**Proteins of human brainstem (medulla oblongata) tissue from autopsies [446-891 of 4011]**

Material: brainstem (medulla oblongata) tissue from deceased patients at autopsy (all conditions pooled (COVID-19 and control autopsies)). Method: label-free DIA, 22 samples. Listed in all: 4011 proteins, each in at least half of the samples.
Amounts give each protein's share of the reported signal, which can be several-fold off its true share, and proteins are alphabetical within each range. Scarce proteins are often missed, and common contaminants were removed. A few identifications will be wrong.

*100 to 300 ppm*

| symbol | protein name |
| --- | --- |
| A2M | Alpha-2-macroglobulin |
| ACAA2 | 3-ketoacyl-CoA thiolase, mitochondrial |
| ACADM | Medium-chain specific acyl-CoA dehydrogenase, mitochondrial |
| ACADVL | Very long-chain specific acyl-CoA dehydrogenase, mitochondrial |
| ACAT1 | Acetyl-CoA acetyltransferase, mitochondrial |
| ACAT2 | Acetyl-CoA acetyltransferase, cytosolic |
| ACLY | ATP-citrate synthase |
| ACTN4 | Alpha-actinin-4 |
| ACTR3 | Actin-related protein 3 |
| ADAM10 | Disintegrin and metalloproteinase domain-containing protein 10 |
| ADD2 | Beta-adducin |
| AFG3L2 | Mitochondrial inner membrane m-AAA protease component AFG3L2 |
| AHCYL2 | Adenosylhomocysteinase 3 |
| AIFM1 | Apoptosis-inducing factor 1, mitochondrial |
| AK3 | GTP:AMP phosphotransferase AK3, mitochondrial |
| AKR1A1 | Aldo-keto reductase family 1 member A1 |
| ALCAM | CD166 antigen |
| ALDH1L1 | Cytosolic 10-formyltetrahydrofolate dehydrogenase |
| ALDH4A1 | Delta-1-pyrroline-5-carboxylate dehydrogenase, mitochondrial |
| ANK2 | Ankyrin-2 |
| ANXA1 | Annexin A1 |
| ANXA11 | Annexin A11 |
| ANXA7 | Annexin A7 |
| AP2A1 | AP-2 complex subunit alpha-1 |
| AP2A2 | AP-2 complex subunit alpha-2 |
| AP2B1/AP1B1 | AP-2 complex subunit beta |
| APEH | Acylamino-acid-releasing enzyme |
| APMAP | Adipocyte plasma membrane-associated protein |
| APOE | Apolipoprotein E |
| AQP1 | Aquaporin-1 |
| ARF4 | ADP-ribosylation factor 4 |
| ARL8B | ADP-ribosylation factor-like protein 8B |
| ARPC1A | Actin-related protein 2/3 complex subunit 1A |
| ARPC5 | Actin-related protein 2/3 complex subunit 5 |
| ARRB1 | Beta-arrestin-1 |
| ATP2A2 | Sarcoplasmic/endoplasmic reticulum calcium ATPase 2 |
| ATP2B2 | Plasma membrane calcium-transporting ATPase 2 |
| ATP2B4 | Plasma membrane calcium-transporting ATPase 4 |
| ATP5F1D | ATP synthase F(1) complex subunit delta, mitochondrial |
| ATP5ME | ATP synthase F(0) complex subunit e, mitochondrial |
| ATP5MK | ATP synthase F(0) complex subunit k, mitochondrial |
| ATP5PD | ATP synthase peripheral stalk subunit d, mitochondrial |
| ATP6V0D1 | V-type proton ATPase subunit d 1 |
| ATP6V1C1 | V-type proton ATPase subunit C 1 |
| ATP6V1D | V-type proton ATPase subunit D |
| ATP6V1E1 | V-type proton ATPase subunit E 1 |
| BBOX1 | Gamma-butyrobetaine dioxygenase |
| BCAP31 | B-cell receptor-associated protein 31 |
| BLVRA | Biliverdin reductase A |
| BSCL2 | Seipin |
| C1QBP | Complement component 1 Q subcomponent-binding protein, mitochondrial |
| C3 | Complement C3 |
| CACYBP | Calcyclin-binding protein |
| CALB2 | Calretinin |
| CAMK2A | Calcium/calmodulin-dependent protein kinase type II subunit alpha |
| CAMK2D | Calcium/calmodulin-dependent protein kinase type II subunit delta |
| CAMK2G | Calcium/calmodulin-dependent protein kinase type II subunit gamma |
| CAP1 | Adenylyl cyclase-associated protein 1 |
| CAPN1 | Calpain-1 catalytic subunit |
| CAPN2 | Calpain-2 catalytic subunit |
| CAPNS1 | Calpain small subunit 1 |
| CAPS | Calcyphosin |
| CAPZA1 | F-actin-capping protein subunit alpha-1 |
| CAPZA2 | F-actin-capping protein subunit alpha-2 |
| CCT3 | T-complex protein 1 subunit gamma |
| CCT4 | T-complex protein 1 subunit delta |
| CCT5 | T-complex protein 1 subunit epsilon |
| CCT6A | T-complex protein 1 subunit zeta |
| CCT6B | T-complex protein 1 subunit zeta-2 |
| CCT7 | T-complex protein 1 subunit eta |
| CDC37 | Hsp90 co-chaperone Cdc37 |
| CHL1 | Neural cell adhesion molecule L1-like protein |
| CLIC1 | Chloride intracellular channel protein 1 |
| CLIC4 | Chloride intracellular channel protein 4 |
| CLU | Clusterin |
| CMPK1 | UMP-CMP kinase |
| CNTN2 | Contactin-2 |
| CNTNAP1 | Contactin-associated protein 1 |
| COL4A1/COL4A5 | Collagen alpha-1(IV) chain |
| COL4A2 | Collagen alpha-2(IV) chain |
| COL6A1 | Collagen alpha-1(VI) chain |
| COL6A3 | Collagen alpha-3(VI) chain |
| COMT | Catechol O-methyltransferase |
| CORO1A | Coronin-1A |
| COX5A | Cytochrome c oxidase subunit 5A, mitochondrial |
| COX5B | Cytochrome c oxidase subunit 5B, mitochondrial |
| COX6C | Cytochrome c oxidase subunit 6C |
| COX7B | Cytochrome c oxidase subunit 7B, mitochondrial |
| CPNE3 | Copine-3 |
| CRABP1 | Cellular retinoic acid-binding protein 1 |
| CRYZ | Quinone oxidoreductase |
| CSTB | Cystatin-B |
| CTNNB1 | Catenin beta-1 |
| CTSB | Cathepsin B |
| CYB5R1 | NADH-cytochrome b5 reductase 1 |
| CYC1 | Cytochrome c1, heme protein, mitochondrial |
| DAO | D-amino-acid oxidase |
| DARS1 | Aspartate--tRNA ligase, cytoplasmic |
| DBI | Acyl-CoA-binding protein |
| DCLK1 | Serine/threonine-protein kinase DCLK1 |
| DCXR | L-xylulose reductase |
| DDT | D-dopachrome decarboxylase |
| DDX3X/DDX3Y | ATP-dependent RNA helicase DDX3X |
| DECR1 | 2,4-dienoyl-CoA reductase [(3E)-enoyl-CoA-producing], mitochondrial |
| DHRS7 | Dehydrogenase/reductase SDR family member 7 |
| DIRAS2 | GTP-binding protein Di-Ras2 |
| DNAJA2 | DnaJ homolog subfamily A member 2 |
| DNM1L | Dynamin-1-like protein |
| DNM3 | Dynamin-3 |
| DPP6 | A-type potassium channel modulatory protein DPP6 |
| DPYSL4 | Dihydropyrimidinase-related protein 4 |
| DTD1 | D-aminoacyl-tRNA deacylase 1 |
| DYNC1LI2 | Cytoplasmic dynein 1 light intermediate chain 2 |
| DYNLL1/DYNLL2 | Dynein light chain 1, cytoplasmic |
| ECH1 | Delta(3,5)-Delta(2,4)-dienoyl-CoA isomerase, mitochondrial |
| EEF1D | Elongation factor 1-delta |
| EEF1G | Elongation factor 1-gamma |
| EFHD2 | EF-hand domain-containing protein D2 |
| EIF4A2 | Eukaryotic initiation factor 4A-II |
| EIF5A/EIF5A2 | Eukaryotic translation initiation factor 5A-1 |
| ELOC | Elongin-C |
| ENDOD1 | Endonuclease domain-containing 1 protein |
| EPB41L1 | Band 4.1-like protein 1 |
| ERMN | Ermin |
| ETFA | Electron transfer flavoprotein subunit alpha, mitochondrial |
| EZR | Ezrin |
| FAH | Fumarylacetoacetase |
| FARP1 | FERM, ARHGEF and pleckstrin domain-containing protein 1 |
| FASN | Fatty acid synthase |
| FDPS | Farnesyl pyrophosphate synthase |
| FGA | Fibrinogen alpha chain |
| FGG | Fibrinogen gamma chain |
| FH | Fumarate hydratase, mitochondrial |
| FKBP2 | Peptidyl-prolyl cis-trans isomerase FKBP2 |
| FKBP4 | Peptidyl-prolyl cis-trans isomerase FKBP4 |
| FLNA | Filamin-A |
| FLNC | Filamin-C |
| FMNL2 | Formin-like protein 2 |
| FTL | Ferritin light chain |
| FXYD6 | FXYD domain-containing ion transport regulator 6 |
| G6PD | Glucose-6-phosphate 1-dehydrogenase |
| GANAB | Neutral alpha-glucosidase AB |
| GARS1 | Glycine--tRNA ligase |
| GATD3 | Glutamine amidotransferase-like class 1 domain-containing protein 3, mitochondrial |
| GDAP1 | Ganglioside-induced differentiation-associated protein 1 |
| GLIPR2 | Golgi-associated plant pathogenesis-related protein 1 |
| GLOD4 | Glyoxalase domain-containing protein 4 |
| GLS | Glutaminase kidney isoform, mitochondrial |
| GLTP | Glycolipid transfer protein |
| GMFB | Glia maturation factor beta |
| GMPR | GMP reductase 1 |
| GNA13 | Guanine nucleotide-binding protein subunit alpha-13 |
| GNAI3 | Guanine nucleotide-binding protein G(i) subunit alpha-3 |
| GNAZ | Guanine nucleotide-binding protein G(z) subunit alpha |
| GNG12 | Guanine nucleotide-binding protein G(I)/G(S)/G(O) subunit gamma-12 |
| GNPDA1 | Glucosamine-6-phosphate deaminase 1 |
| GPD1L | Glycerol-3-phosphate dehydrogenase 1-like protein |
| GPD2 | Glycerol-3-phosphate dehydrogenase, mitochondrial |
| GRHPR | Glyoxylate reductase/hydroxypyruvate reductase |
| GSR | Glutathione reductase, mitochondrial |
| GSTM1/GSTM2/GSTM4 | Glutathione S-transferase Mu 1 |
| GSTM2 | Glutathione S-transferase Mu 2 |
| GUK1 | Guanylate kinase |
| H2AC4/H2AC11/H2AC7/… | Histone H2A type 1-B/E |
| HACD3 | Very-long-chain (3R)-3-hydroxyacyl-CoA dehydratase 3 |
| HADH | Hydroxyacyl-coenzyme A dehydrogenase, mitochondrial |
| HAPLN1 | Hyaluronan and proteoglycan link protein 1 |
| HEBP1 | Heme-binding protein 1 |
| HIBCH | 3-hydroxyisobutyryl-CoA hydrolase, mitochondrial |
| HMGB1 | High mobility group protein B1 |
| HMGN3 | High mobility group nucleosome-binding domain-containing protein 3 |
| HNRNPA1 | Heterogeneous nuclear ribonucleoprotein A1 |
| HNRNPC | Heterogeneous nuclear ribonucleoproteins C1/C2 |
| HNRNPK | Heterogeneous nuclear ribonucleoprotein K |
| HNRNPU | Heterogeneous nuclear ribonucleoprotein U |
| HP1BP3 | Heterochromatin protein 1-binding protein 3 |
| HSD17B10 | 3-hydroxyacyl-CoA dehydrogenase type-2 |
| HSD17B12 | Very-long-chain 3-oxoacyl-CoA reductase |
| HSD17B4 | Peroxisomal multifunctional enzyme type 2 |
| HSPA4 | Heat shock 70 kDa protein 4 |
| HSPA4L | Heat shock 70 kDa protein 4L |
| HSPA5 | Endoplasmic reticulum chaperone BiP |
| HSPG2 | Basement membrane-specific heparan sulfate proteoglycan core protein |
| HSPH1 | Heat shock protein 105 kDa |
| IARS2 | Isoleucine--tRNA ligase, mitochondrial |
| IDH1 | Isocitrate dehydrogenase [NADP] cytoplasmic |
| IDH3B | Isocitrate dehydrogenase [NAD] subunit beta, mitochondrial |
| IGLC2/IGLC3 | Immunoglobulin lambda constant 2 |
| IMMT | MICOS complex subunit MIC60 |
| ISOC1 | Isochorismatase domain-containing protein 1 |
| IVD | Isovaleryl-CoA dehydrogenase, mitochondrial |
| JAM3 | Junctional adhesion molecule C |
| KCNAB2 | Voltage-gated potassium channel subunit beta-2 |
| KCTD12 | BTB/POZ domain-containing protein KCTD12 |
| KPNB1 | Importin subunit beta-1 |
| LAMC1 | Laminin subunit gamma-1 |
| LAMP1 | Lysosome-associated membrane glycoprotein 1 |
| LGALS3BP | Galectin-3-binding protein |
| LLGL1 | Lethal(2) giant larvae protein homolog 1 |
| LTA4H | Leukotriene A-4 hydrolase |
| MACROH2A1 | Core histone macro-H2A.1 |
| MAOA | Amine oxidase [flavin-containing] A |
| MAPRE3 | Microtubule-associated protein RP/EB family member 3 |
| MAPT | Microtubule-associated protein tau |
| MARCKSL1 | MARCKS-related protein |
| MAT2A | S-adenosylmethionine synthase isoform type-2 |
| ME1 | NADP-dependent malic enzyme |
| MLC1 | Membrane protein MLC1 |
| MPC2 | Mitochondrial pyruvate carrier 2 |
| MPI | Mannose-6-phosphate isomerase |
| MPZ | Myelin protein P0 |
| MRAS | Ras-related protein M-Ras |
| MT-ATP6 | ATP synthase F(0) complex subunit a |
| MTCH1 | Mitochondrial carrier homolog 1 |
| MTCH2 | Mitochondrial carrier homolog 2 |
| MYH9 | Myosin-9 |
| MYO1D | Unconventional myosin-Id |
| NAMPT | Nicotinamide phosphoribosyltransferase |
| NAPG | Gamma-soluble NSF attachment protein |
| NARS1 | Asparagine--tRNA ligase, cytoplasmic |
| NCAM2 | Neural cell adhesion molecule 2 |
| NCAN | Neurocan core protein |
| NCDN | Neurochondrin |
| NCKAP1 | Nck-associated protein 1 |
| NCL | Nucleolin |
| NDRG1 | Protein NDRG1 |
| NDRG4 | Protein NDRG4 |
| NDUFA11 | NADH dehydrogenase [ubiquinone] 1 alpha subcomplex subunit 11 |
| NDUFA12 | NADH dehydrogenase [ubiquinone] 1 alpha subcomplex subunit 12 |
| NDUFA13 | NADH dehydrogenase [ubiquinone] 1 alpha subcomplex subunit 13 |
| NDUFB10 | NADH dehydrogenase [ubiquinone] 1 beta subcomplex subunit 10 |
| NDUFB11 | NADH dehydrogenase [ubiquinone] 1 beta subcomplex subunit 11, mitochondrial |
| NDUFB3 | NADH dehydrogenase [ubiquinone] 1 beta subcomplex subunit 3 |
| NDUFB4 | NADH dehydrogenase [ubiquinone] 1 beta subcomplex subunit 4 |
| NDUFB5 | NADH dehydrogenase [ubiquinone] 1 beta subcomplex subunit 5, mitochondrial |
| NDUFB6 | NADH dehydrogenase [ubiquinone] 1 beta subcomplex subunit 6 |
| NDUFS2 | NADH dehydrogenase [ubiquinone] iron-sulfur protein 2, mitochondrial |
| NDUFS7 | NADH dehydrogenase [ubiquinone] iron-sulfur protein 7, mitochondrial |
| NDUFV2 | NADH dehydrogenase [ubiquinone] flavoprotein 2, mitochondrial |
| NIPSNAP3A | Protein NipSnap homolog 3A |
| NME2 | Nucleoside diphosphate kinase B |
| NNT | NAD(P) transhydrogenase, mitochondrial |
| NPTN | Neuroplastin |
| NRCAM | Neuronal cell adhesion molecule |
| NT5E | 5'-nucleotidase |
| NUCKS1 | Nuclear ubiquitous casein and cyclin-dependent kinase substrate 1 |
| NUDC | Nuclear migration protein nudC |
| NUDT3 | Diphosphoinositol polyphosphate phosphohydrolase 1 |
| NUDT5 | ADP-sugar pyrophosphatase |
| OAT | Ornithine aminotransferase, mitochondrial |
| OGDH | 2-oxoglutarate dehydrogenase complex component E1 |
| OGDHL | 2-oxoglutarate dehydrogenase-like, mitochondrial |
| OLA1 | Obg-like ATPase 1 |
| OPCML | Opioid-binding protein/cell adhesion molecule |
| ORM1 | Alpha-1-acid glycoprotein 1 |
| OXCT1 | Succinyl-CoA:3-ketoacid coenzyme A transferase 1, mitochondrial |
| P4HB | Protein disulfide-isomerase |
| PACSIN1 | Protein kinase C and casein kinase substrate in neurons protein 1 |
| PAFAH1B1 | Platelet-activating factor acetylhydrolase IB subunit beta |
| PAFAH1B3 | Platelet-activating factor acetylhydrolase IB subunit alpha1 |
| PAICS | Bifunctional phosphoribosylaminoimidazole carboxylase/phosphoribosylaminoimidazole succinocarboxamide synthetase |
| PALM | Paralemmin-1 |
| PC | Pyruvate carboxylase, mitochondrial |
| PCBP1 | Poly(rC)-binding protein 1 |
| PCBP2 | Poly(rC)-binding protein 2 |
| PCBP3/PCBP1/PCBP2 | Poly(rC)-binding protein 3 |
| PCMT1 | Protein-L-isoaspartate(D-aspartate) O-methyltransferase |
| PCYOX1 | Prenylcysteine oxidase 1 |
| PCYT2 | Ethanolamine-phosphate cytidylyltransferase |
| PFKL | ATP-dependent 6-phosphofructokinase, liver type |
| PGLS | 6-phosphogluconolactonase |
| PGRMC1 | Membrane-associated progesterone receptor component 1 |
| PITHD1 | PITH domain-containing protein 1 |
| PITPNA | Phosphatidylinositol transfer protein alpha isoform |
| PLCD1 | 1-phosphatidylinositol 4,5-bisphosphate phosphodiesterase delta-1 |
| PLD3 | 5'-3' exonuclease PLD3 |
| PNP | Purine nucleoside phosphorylase |
| PON2 | Serum paraoxonase/arylesterase 2 |
| PPA2 | Inorganic pyrophosphatase 2, mitochondrial |
| PPIF | Peptidyl-prolyl cis-trans isomerase F, mitochondrial |
| PPP1CB | Serine/threonine-protein phosphatase PP1-beta catalytic subunit |
| PPP1CC/PPP1CA/PPP1CB | Serine/threonine-protein phosphatase PP1-gamma catalytic subunit |
| PPP2R2A | Serine/threonine-protein phosphatase 2A 55 kDa regulatory subunit B alpha isoform |
| PPP3CA | Protein phosphatase 3 catalytic subunit alpha |
| PRAF2 | PRA1 family protein 2 |
| PRKACA/PRKACB | cAMP-dependent protein kinase catalytic subunit alpha |
| PRKCA | Protein kinase C alpha type |
| PRKCE | Protein kinase C epsilon type |
| PRNP | Major prion protein |
| PRPH | Peripherin |
| PRPS1 | Ribose-phosphate pyrophosphokinase 1 |
| PRPSAP2 | Phosphoribosyl pyrophosphate synthase-associated protein 2 |
| PRXL2A | Peroxiredoxin-like 2A |
| PSMA1 | Proteasome subunit alpha type-1 |
| PSMA3 | Proteasome subunit alpha type-3 |
| PSMA4 | Proteasome subunit alpha type-4 |
| PSMA5 | Proteasome subunit alpha type-5 |
| PSMA6 | Proteasome subunit alpha type-6 |
| PSMA7 | Proteasome subunit alpha type-7 |
| PSMB1 | Proteasome subunit beta type-1 |
| PSMB4 | Proteasome subunit beta type-4 |
| PSMB6 | Proteasome subunit beta type-6 |
| PSMD14 | 26S proteasome non-ATPase regulatory subunit 14 |
| PSME1 | Proteasome activator complex subunit 1 |
| PTGES3 | Prostaglandin E synthase 3 |
| PTGR1 | Prostaglandin reductase 1 |
| PTGR2 | Prostaglandin reductase 2 |
| PTPN11 | Tyrosine-protein phosphatase non-receptor type 11 |
| PURA | Transcriptional activator protein Pur-alpha |
| RAB10 | Ras-related protein Rab-10 |
| RAB11B | Ras-related protein Rab-11B |
| RAB14 | Ras-related protein Rab-14 |
| RAB1B | Ras-related protein Rab-1B |
| RAB21 | Ras-related protein Rab-21 |
| RAB3D/RAB3A | Ras-related protein Rab-3D |
| RAB5A | Ras-related protein Rab-5A |
| RACK1 | Small ribosomal subunit protein RACK1 |
| RAP1A | Ras-related protein Rap-1A |
| RAP1GDS1 | Rap1 GTPase-GDP dissociation stimulator 1 |
| RAP2A | Ras-related protein Rap-2a |
| RBBP9 | Serine hydrolase RBBP9 |
| RBP1 | Retinol-binding protein 1 |
| RDX | Radixin |
| REEP5 | Receptor expression-enhancing protein 5 |
| RGN | Regucalcin |
| RIDA | 2-iminobutanoate/2-iminopropanoate deaminase |
| RNH1 | Ribonuclease inhibitor |
| RPL10 | Large ribosomal subunit protein uL16 |
| RPL10A | Large ribosomal subunit protein uL1 |
| RPL11 | Large ribosomal subunit protein uL5 |
| RPL12 | Large ribosomal subunit protein uL11 |
| RPL13 | Large ribosomal subunit protein eL13 |
| RPL13A | Large ribosomal subunit protein uL13 |
| RPL14 | Large ribosomal subunit protein eL14 |
| RPL15 | Large ribosomal subunit protein eL15 |
| RPL18 | Large ribosomal subunit protein eL18 |
| RPL23A | Large ribosomal subunit protein uL23 |
| RPL26/RPL26L1 | Large ribosomal subunit protein uL24 |
| RPL27 | Large ribosomal subunit protein eL27 |
| RPL31 | Large ribosomal subunit protein eL31 |
| RPL35A | Large ribosomal subunit protein eL33 |
| RPL38 | Large ribosomal subunit protein eL38 |
| RPL4 | Large ribosomal subunit protein uL4 |
| RPL6 | Large ribosomal subunit protein eL6 |
| RPL7 | Large ribosomal subunit protein uL30 |
| RPL7A | Large ribosomal subunit protein eL8 |
| RPN1 | Dolichyl-diphosphooligosaccharide--protein glycosyltransferase subunit 1 |
| RPS14 | Small ribosomal subunit protein uS11 |
| RPS15A | Small ribosomal subunit protein uS8 |
| RPS16 | Small ribosomal subunit protein uS9 |
| RPS18 | Small ribosomal subunit protein uS13 |
| RPS26 | Small ribosomal subunit protein eS26 |
| RPS3 | Small ribosomal subunit protein uS3 |
| RPS3A | Small ribosomal subunit protein eS1 |
| RPS4X | Small ribosomal subunit protein eS4, X isoform |
| RPS6 | Small ribosomal subunit protein eS6 |
| RPS7 | Small ribosomal subunit protein eS7 |
| RPS8 | Small ribosomal subunit protein eS8 |
| RUFY3 | Protein RUFY3 |
| SAMM50 | Sorting and assembly machinery component 50 homolog |
| SARS1 | Serine--tRNA ligase, cytoplasmic |
| SBDS | Ribosome maturation protein SBDS |
| SCARB2 | Lysosome membrane protein 2 |
| SDHA | Succinate dehydrogenase [ubiquinone] flavoprotein subunit, mitochondrial |
| SEC14L2 | SEC14-like protein 2 |
| SEC22B | Vesicle-trafficking protein SEC22b |
| SEPTIN11 | Septin-11 |
| SEPTIN3 | Neuronal-specific septin-3 |
| SERPINB1 | Leukocyte elastase inhibitor |
| SH3BGRL3 | SH3 domain-binding glutamic acid-rich-like protein 3 |
| SH3GL1/SH3GL2 | Endophilin-A2 |
| SH3GL2 | Endophilin-A1 |
| SIPA1 | Signal-induced proliferation-associated protein 1 |
| SIRPA | Tyrosine-protein phosphatase non-receptor type substrate 1 |
| SLC14A1 | Urea transporter 1 |
| SLC1A4 | Neutral amino acid transporter A |
| SLC25A12 | Electrogenic aspartate/glutamate antiporter SLC25A12, mitochondrial |
| SLC3A2 | Amino acid transporter heavy chain SLC3A2 |
| SNAP91 | Clathrin coat assembly protein AP180 |
| SNCB | Beta-synuclein |
| SND1 | Staphylococcal nuclease domain-containing protein 1 |
| SRI | Sorcin |
| SRM | Spermidine synthase |
| STIP1 | Stress-induced-phosphoprotein 1 |
| STOM | Stomatin |
| STXBP6 | Syntaxin-binding protein 6 |
| SV2A | Synaptic vesicle glycoprotein 2A |
| SYN1 | Synapsin-1 |
| SYNGR1 | Synaptogyrin-1 |
| SYNJ1 | Synaptojanin-1 |
| SYT1 | Synaptotagmin-1 |
| SYT2 | Synaptotagmin-2 |
| TAGLN3 | Transgelin-3 |
| TCP1 | T-complex protein 1 subunit alpha |
| TFG | Protein TFG |
| TMEM109 | Voltage-gated monoatomic cation channel TMEM109 |
| TMEM30A | Cell cycle control protein 50A |
| TMEM65 | Transmembrane protein 65 |
| TPD52 | Tumor protein D52 |
| TPM1 | Tropomyosin alpha-1 chain |
| TPM2/TPM4 | Tropomyosin beta chain |
| TPM4 | Tropomyosin alpha-4 chain |
| TPP1 | Tripeptidyl-peptidase 1 |
| TRIM2 | Tripartite motif-containing protein 2 |
| TSN | Translin |
| TST | Thiosulfate sulfurtransferase |
| TUBA1A | Tubulin alpha-1A chain |
| TXNL1 | Thioredoxin-like protein 1 |
| UBE2N | Ubiquitin-conjugating enzyme E2 N |
| UQCR10 | Cytochrome b-c1 complex subunit 9 |
| USP14 | Ubiquitin carboxyl-terminal hydrolase 14 |
| USP5 | Ubiquitin carboxyl-terminal hydrolase 5 |
| VAPA | Vesicle-associated membrane protein-associated protein A |
| VCL | Vinculin |
| VPS26A | Vacuolar protein sorting-associated protein 26A |
| VPS29 | Vacuolar protein sorting-associated protein 29 |
| VPS35 | Vacuolar protein sorting-associated protein 35 |
| WBP2 | WW domain-binding protein 2 |
| YKT6 | Synaptobrevin homolog YKT6 |

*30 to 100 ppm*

| gene name | description |
| --- | --- |
| ADISSP | Adipose-secreted signaling protein |
| ARL3 | ADP-ribosylation factor-like protein 3 |
| ATIC | Bifunctional purine biosynthesis protein ATIC |
| BLMH | Bleomycin hydrolase |
| C4A/C4B | Complement C4-A |
| CARS1 | Cysteine--tRNA ligase, cytoplasmic |
| COL6A2 | Collagen alpha-2(VI) chain |
| CSE1L | Exportin-2 |
| CYFIP2 | Cytoplasmic FMR1-interacting protein 2 |
| DDAH2 | Putative hydrolase DDAH2 |
| EEF1B2 | Elongation factor 1-beta |
| ERLIN2 | Erlin-2 |
| FGF1 | Fibroblast growth factor 1 |
| FLOT2 | Flotillin-2 |
| GMPR2 | GMP reductase 2 |
| GNA11 | Guanine nucleotide-binding protein subunit alpha-11 |
| IGHG3 | Immunoglobulin heavy constant gamma 3 |
| NEGR1 | Neuronal growth regulator 1 |
| OPA1 | Dynamin-like GTPase OPA1, mitochondrial |
| PGM2L1 | Glucose 1,6-bisphosphate synthase |
| PLS3 | Plastin-3 |
| PPA1 | Inorganic pyrophosphatase |
| PRKAR1A | cAMP-dependent protein kinase type I-alpha regulatory subunit |
| RPS20 | Small ribosomal subunit protein uS10 |
| SEPTIN10 | Septin-10 |
| SNX3 | Sorting nexin-3 |
| UQCRQ | Cytochrome b-c1 complex subunit 8 |